# Pseudomonas aeruginosa PA14_11280 Putative lipoprotein

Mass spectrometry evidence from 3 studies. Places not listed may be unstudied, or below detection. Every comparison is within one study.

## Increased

* 10 µM calprotectin vs untreated — Pseudomonas aeruginosa PA14 cells grown in metal-replete chemically defined medium — 56-fold (n=5)
* transition to carbon starvation (immediately after switch) vs 48 h nitrogen starvation — Pseudomonas aeruginosa UCBPP-PA14 cells in MOPS minimal medium — 1.6-fold (n=4)
* 6 h vs 1 h of growth — Pseudomonas aeruginosa PA14 liquid cultures — 2.2-fold (n=4)

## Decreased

* 24 h carbon starvation (after nitrogen starvation) vs 48 h nitrogen starvation — Pseudomonas aeruginosa UCBPP-PA14 cells in MOPS minimal medium — 2.8-fold (n=4)